## Dolichyl-phosphate-mannose--protein mannosyltransferase 4 (PMT4), Saccharomyces cerevisiae

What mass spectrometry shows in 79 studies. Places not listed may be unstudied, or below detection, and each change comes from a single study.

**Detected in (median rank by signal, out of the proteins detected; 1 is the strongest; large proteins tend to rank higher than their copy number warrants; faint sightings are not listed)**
- cultured cells	rank 1100 of 3400 (61 studies, middle half 860 to 1400)
- meiotic cells	rank 1200 of 2600 (1 study)
- colonies	rank 1700 of 2500 (1 study)

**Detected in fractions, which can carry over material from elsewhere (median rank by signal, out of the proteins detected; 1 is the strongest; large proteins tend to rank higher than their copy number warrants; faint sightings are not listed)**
- cultured cells, ER membranes, Rtn1 immunoisolation	rank 50 of 1600 (1 study)
- cultured cells, vacuolar membrane	rank 110 of 2600 (1 study)
- cultured cells, nucleus	rank 140 of 3400 (1 study)
- cultured cells, 6,000 g pellet	rank 220 of 4000 (1 study)
- cultured cells, carbonate-washed membranes	rank 190 of 2900 (1 study)
- cultured cells, ER membranes, Elo3 immunoisolation	rank 180 of 2100 (1 study)
- cultured cells, 3,000 g pellet	rank 340 of 3900 (1 study)
- cultured cells, 1,000 g pellet	rank 360 of 3900 (1 study)
- cultured cells, 12,000 g pellet	rank 360 of 3600 (1 study)
- cultured cells, insoluble fraction	rank 390 of 3000 (2 studies, 320 to 460)
- cultured cells, vacuoles	rank 410 of 2000 (2 studies, 320 to 500)
- cultured cells, mitochondria	rank 530 of 2800 (3 studies, 280 to 740)
- cultured cells, crude membranes	rank 620 of 3500 (1 study)
- cultured cells, ribosomes	rank 510 of 1900 (1 study)
- cultured cells, chromatin	rank 830 of 4300 (2 studies, 800 to 860)
- cultured cells, 24,000 g pellet	rank 930 of 3400 (1 study)

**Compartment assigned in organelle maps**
- endoplasmic reticulum	yeast cells

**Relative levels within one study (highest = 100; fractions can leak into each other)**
- fractions of cultured cells: ER membranes, Rtn1 immunoisolation 100, carbonate-washed membranes 18, crude membranes 7, whole 3
- fractions of cultured cells: 6,000 g pellet 100, 3,000 g pellet 72, 1,000 g pellet 56, 12,000 g pellet 42, down to 24,000 g pellet 10

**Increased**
- Saccharomyces cerevisiae chemostat cultures at dilution rate 0.2 per hour; nitrogen limitation (C/N 30) vs carbon limitation: 1.3× (n=2)

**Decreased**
- BY4741 yeast cells; NatB catalytic subunit (naa20) knockout vs wild type, both in synthetic complete medium at 30 °C: 2.7× (n=4)
- chromatin fraction of alpha-factor G1-arrested Saccharomyces cerevisiae cells; Zeocin vs untreated, in wild-type cells: 1.3× (n=3)
- Saccharomyces cerevisiae cells; 42 °C for 60 min vs 25 °C, Hsf1-depleted Msn2/4-deleted cells: 1.6× (n=3)
- Saccharomyces cerevisiae cells; 37 °C for 60 min vs 25 °C, Hsf1-depleted Msn2/4-deleted cells: 1.7× (n=3)
- Saccharomyces cerevisiae cells; Hsf1 depletion with Msn2/Msn4 deletion vs wild type, at 42 °C for 60 min: 7.1× (n=3)
- clarified lysate of Saccharomyces cerevisiae BY4742 cells from log-phase culture; desiccated and rehydrated soluble fraction vs total lysate: 5.2× (n=3)

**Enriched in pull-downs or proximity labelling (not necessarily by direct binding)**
- anti-GFP pull-downs from rapamycin-treated Saccharomyces cerevisiae cells; eGFP-Atg8 pull-down (wild-type Ede1) vs untagged control: 2.1× (n=4)
- cobalt-affinity pull-downs from UV-irradiated Saccharomyces cerevisiae W303 cells; His-Hsc82 pull-down vs untagged strain pull-down: 2.1× (n=3)
- anti-ALFA pull-downs from Saccharomyces cerevisiae cells; ALFA-tagged Lcb1 pull-down vs untagged control pull-down: 3× (n=3)
- pull-downs from Saccharomyces cerevisiae cell lysates; microcystin-LR beads (rapamycin-treated cells) vs empty beads: 4.9× (n=3)
- pull-downs from Saccharomyces cerevisiae cell lysates; microcystin-LR beads (exponentially growing cells) vs empty beads: 4× (n=3)

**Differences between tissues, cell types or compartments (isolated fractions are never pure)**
- high-speed sedimentation fractions of cross-linked lysate of Saccharomyces cerevisiae cells expressing Myc-tagged Tpk3; pellet vs supernatant fraction, unstressed: 1.8× higher (n=3)
- Saccharomyces cerevisiae cells expressing Elo3 bait grown in SCD complete medium; Elo3-isolated ER membranes vs whole cell lysate: 23× higher (n=3)
- Saccharomyces cerevisiae cells expressing Rtn1 bait grown in SCD complete medium; Rtn1-isolated ER membranes vs whole cell lysate: 15× higher (n=3)